== Cpne5, Copine-5 in Rattus norvegicus [D3ZGN2] ==

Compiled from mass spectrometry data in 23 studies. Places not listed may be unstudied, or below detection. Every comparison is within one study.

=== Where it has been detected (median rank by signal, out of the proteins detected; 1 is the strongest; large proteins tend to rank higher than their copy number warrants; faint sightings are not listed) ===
- medial prefrontal cortex: no. 960 of 4500 (1 study)
- nucleus accumbens: no. 1200 of 5900 (2 studies, 750 to 1600)
- frontal cortex: no. 1300 of 5800 (2 studies, 700 to 1900)
- medial amygdala: no. 1500 of 4500 (1 study)
- visual cortex: no. 1000 of 1900 (1 study)
- brain: no. 1500 of 3300 (5 studies, 460 to 2300)
- hippocampus: no. 1800 of 4400 (6 studies, 910 to 3500)
- neocortex: no. 1700 of 3300 (1 study)
- cerebral cortex: no. 1900 of 3900 (1 study)
- spinal cord: no. 3800 of 7100 (1 study)
- neurointermediate lobe of pituitary: no. 4300 of 7800 (1 study)

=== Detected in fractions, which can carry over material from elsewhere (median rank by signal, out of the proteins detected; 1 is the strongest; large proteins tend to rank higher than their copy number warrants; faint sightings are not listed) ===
- brain, synaptic vesicles: no. 330 of 2300 (2 studies, 280 to 370)
- striatum, membranes: no. 350 of 2400 (1 study)
- frontal cortex, synaptosomes: no. 700 of 6700 (1 study)

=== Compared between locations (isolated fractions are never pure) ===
- synaptic vesicle fraction vs synaptosome fraction [Rattus norvegicus brain]: 2.5x higher (n=3)
- brain vs liver [Rattus norvegicus]: 2.6x higher (n=3)